Snrk – SNF-related serine/threonine-protein kinase, Rattus norvegicus

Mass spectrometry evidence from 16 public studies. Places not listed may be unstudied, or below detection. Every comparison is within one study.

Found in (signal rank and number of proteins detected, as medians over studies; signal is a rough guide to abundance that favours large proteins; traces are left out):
• lateral septum — no. 1600 of 3800 (1 study)
• nucleus accumbens — no. 2000 of 5900 (2 studies, 1400 to 2600)
• PC12 cells — no. 1200 of 1900 (1 study)
• hippocampus — no. 3100 of 8500 (2 studies, 2800 to 3400)
• frontal cortex — no. 2800 of 6700 (1 study)
• spinal cord — no. 3000 of 6000 (2 studies, 2700 to 3400)
• cerebellum molecular layer — no. 3300 of 5100 (1 study)
• cultured neuronal cells — no. 3700 of 6300 (1 study)
• neurointermediate lobe of pituitary — no. 4400 of 7400 (2 studies, 4200 to 4700)
• heart primordium — no. 4900 of 7200 (1 study)

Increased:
• 3D spheroid culture vs 2D monolayer culture — primary cells from DMBA-induced mammary tumours of female Wistar rats, expanded in culture — 2.9x (n=5)

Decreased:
• bronchopulmonary dysplasia model with vehicle vs sham — lungs of neonatal rats — 1.5x (n=6)